Trypanosoma cruzi Tc00.1047053508625.150 L-ribulokinase, putative [Q4DBR1]

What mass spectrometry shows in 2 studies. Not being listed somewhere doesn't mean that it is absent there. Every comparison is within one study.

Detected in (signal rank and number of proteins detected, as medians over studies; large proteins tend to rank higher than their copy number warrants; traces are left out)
• epimastigotes  rank 1600 of 7500 (1 study)
• trypomastigotes  rank 1700 of 3400 (1 study)

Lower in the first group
• Trypanosoma cruzi Sylvio X10 metacyclic trypomastigotes purified from culture vs Trypanosoma cruzi Sylvio X10 epimastigotes from axenic culture; metacyclic trypomastigotes vs epimastigotes: 2.5-fold (n=4)
• Trypanosoma cruzi Sylvio X10 amastigotes purified from infected H9-C2 cardiomyocyte cultures vs Trypanosoma cruzi Sylvio X10 epimastigotes from axenic culture; amastigotes vs epimastigotes: 2.7-fold (n=4)
• Trypanosoma cruzi Sylvio X10 cell culture-derived trypomastigotes from infected H9-C2 cardiomyocyte cultures vs Trypanosoma cruzi Sylvio X10 epimastigotes from axenic culture; cell-derived trypomastigotes vs epimastigotes: 2.3-fold (n=4)